Rattus norvegicus Usp40 (Ubiquitin carboxyl-terminal hydrolase 40) [D3ZL95]

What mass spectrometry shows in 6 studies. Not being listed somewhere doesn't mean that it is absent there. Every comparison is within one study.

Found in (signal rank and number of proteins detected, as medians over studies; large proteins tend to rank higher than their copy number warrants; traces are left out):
heart — rank 2900 of 6700 (1 study)
testis — rank 3100 of 5600 (1 study)
lung — rank 4300 of 7600 (2 studies, 3500 to 5200)
right ventricle — rank 3700 of 5300 (1 study)
bone marrow mesenchymal stromal cells — rank 4800 of 7300 (1 study)
INS-1E cells — rank 6100 of 10000 (1 study)

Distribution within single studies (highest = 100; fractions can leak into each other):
fractions of INS-1E cells: cytoplasm 100, whole 31, nucleus 7, membranes 4

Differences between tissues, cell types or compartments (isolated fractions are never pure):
cytoplasm vs total lysate, in Rattus norvegicus INS-1E cells: 2.2-fold higher (n=3)